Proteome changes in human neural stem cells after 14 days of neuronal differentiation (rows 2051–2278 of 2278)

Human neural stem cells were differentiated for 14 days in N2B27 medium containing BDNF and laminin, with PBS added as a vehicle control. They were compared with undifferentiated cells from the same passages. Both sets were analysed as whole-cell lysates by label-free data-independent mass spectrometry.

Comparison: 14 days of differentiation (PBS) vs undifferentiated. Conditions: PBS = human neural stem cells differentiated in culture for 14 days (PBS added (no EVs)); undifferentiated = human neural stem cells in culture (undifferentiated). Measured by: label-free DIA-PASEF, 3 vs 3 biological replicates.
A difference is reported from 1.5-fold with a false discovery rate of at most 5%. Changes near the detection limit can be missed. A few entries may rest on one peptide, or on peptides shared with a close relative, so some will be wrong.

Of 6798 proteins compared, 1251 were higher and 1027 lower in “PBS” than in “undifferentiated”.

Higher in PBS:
gene	factor
RALB	1.6×
RALGAPB	1.6×
AGPAT1	1.6×
LIN7C	1.6×
YWHAQ	1.6×
STAU2	1.6×
FMNL2	1.6×
RASAL2	1.6×
PLEKHO1	1.6×
PPP1R21	1.6×
GAA	1.6×
TARS3	1.6×
MYL6B	1.6×
TNRC6C	1.6×
ALDH2	1.6×
ATE1	1.6×
HID1	1.6×
PITPNC1	1.6×
KIF5A	1.6×
CRIP2	1.6×
SYNE1	1.6×
JUP	1.6×
DTD1	1.6×
RNF13	1.6×
PYGB	1.6×
KAT2B	1.6×
CAMSAP1	1.6×
WDR41	1.6×
GNA13	1.6×
ZNF346	1.6×
ARL8B	1.6×
WDR13	1.6×
SH3GL2	1.6×
ANKS1A	1.6×
CLTA	1.6×
DCAF10	1.6×
PHF21A	1.6×
ATP2C1	1.6×
TAPT1	1.6×
HOMER1	1.6×
PBX1	1.6×
RIPOR2	1.6×
TMTC2	1.6×
ATL1	1.6×
ARHGEF11	1.6×
SSBP3	1.6×
SYT11	1.6×
TMEM132B	1.6×
MEIS1	1.6×
EIF4A2	1.6×
TRIM2	1.6×
CHMP1A	1.6×
YWHAH	1.6×
HUWE1	1.6×
TTC5	1.6×
AHCYL2	1.6×
ZNF292	1.6×
TRAPPC10	1.6×
ACAP3	1.6×
VPS11	1.6×
ANKRD50	1.6×
VTA1	1.6×
DBNL	1.6×
TOM1	1.6×
EGLN1	1.6×
NDUFB8	1.6×
PIK3R1	1.6×
RBM4B	1.6×
MLYCD	1.6×
PCIF1	1.6×
SORL1	1.6×
SGSH	1.6×
SPTBN1	1.6×
FLVCR1	1.6×
ZDHHC3	1.6×
GCA	1.6×
VCPIP1	1.6×
ALKBH5	1.6×
CHCHD6	1.6×
PTP4A1	1.6×
TMEM94	1.6×
SGTB	1.6×
SERAC1	1.6×
PRKRA	1.6×
VPS13C	1.6×
MAU2	1.6×
PPCS	1.6×
DGLUCY	1.6×
ANGEL2	1.6×
ACSF3	1.6×
CYB5R1	1.6×
BRMS1L	1.6×
KIF2A	1.6×
VSTM2L	1.6×
REEP6	1.6×
DCBLD2	1.6×
TOMM70	1.6×
UQCRH	1.6×
BSG	1.6×
ACSF2	1.6×
FHIP2A	1.6×
TUBB	1.6×
PCYOX1	1.6×
NPEPPS	1.5×
MARK2	1.5×
CLGN	1.5×
VPS13D	1.5×
EXOC5	1.5×
ZFYVE26	1.5×
RRAS2	1.5×
BRD3	1.5×
CBLB	1.5×
ENGASE	1.5×
D2HGDH	1.5×
LRRC47	1.5×
PWWP3A	1.5×
RIDA	1.5×
SLC25A22	1.5×
GRB2	1.5×
CEP97	1.5×
TBCK	1.5×
UBE2O	1.5×
DBN1	1.5×
FGD1	1.5×
STX16	1.5×
CRTC1	1.5×
DCTN4	1.5×
BACH1	1.5×
RCOR3	1.5×
RANBP6	1.5×
HGSNAT	1.5×
DYNLT1	1.5×
GLB1	1.5×
AGPAT4	1.5×
NCOA2	1.5×
BTF3L4	1.5×
ITSN1	1.5×
PPP1R9A	1.5×
TRAPPC12	1.5×
RASA1	1.5×
RPL35	1.5×
CCP110	1.5×
CTNND1	1.5×
VLDLR	1.5×
HK1	1.5×
ACOT8	1.5×
SGTA	1.5×
ERMP1	1.5×
OGA	1.5×
BCR	1.5×
NAGA	1.5×
VPS18	1.5×
SNX29	1.5×
SLC25A20	1.5×
ARPC4	1.5×
KDM1B	1.5×
HNRNPR	1.5×
POMT1	1.5×
N4BP1	1.5×
NDUFB7	1.5×
RAPH1	1.5×
ACYP2	1.5×
MAP2K4	1.5×
DIS3L2	1.5×
VPS45	1.5×
RAP1BL/RAP1B	1.5×
TUBB3	1.5×
PEX6	1.5×
ALG10/ALG10B	1.5×
CTSD	1.5×
FZD3	1.5×
ARHGEF10L	1.5×
NUDT16L1	1.5×
PREPL	1.5×
BLTP3A	1.5×
PPIP5K2	1.5×
ZFYVE19	1.5×
GRK6	1.5×
NSFL1C	1.5×
FBXO42	1.5×
SUN2	1.5×
ZNF579	1.5×
PCDHA2	1.5×
PXMP2	1.5×

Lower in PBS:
gene	factor
RPUSD3	1.5×
DPM1	1.5×
CIT	1.5×
GTPBP4	1.5×
SEMA5B	1.5×
TXLNA	1.5×
NAP1L1	1.5×
SP1	1.5×
MED8	1.5×
HMG20B	1.5×
UNC45A	1.5×
NSUN2	1.5×
OXA1L	1.5×
MRRF	1.5×
PPIF	1.5×
MRPL11	1.5×
EZH2	1.5×
AK4	1.5×
HAT1	1.5×
UBE2D4	1.5×
MMTAG2	1.5×
LRCH3	1.5×
SSRP1	1.5×
MTG1	1.5×
HIRIP3	1.5×
LRPAP1	1.5×
SETD7	1.5×
DDX49	1.5×
GLRX3	1.5×
LPIN1	1.5×
MTA3	1.5×
ERAP1	1.5×
ECI2	1.5×
FNDC3A	1.5×
CHD1	1.5×
MIX23	1.5×
FIP1L1	1.5×
SPART	1.5×
HELLS	1.5×
CHURC1	1.5×
ANAPC10	1.5×
NENF	1.5×
CSDE1	1.5×
SCO1	1.5×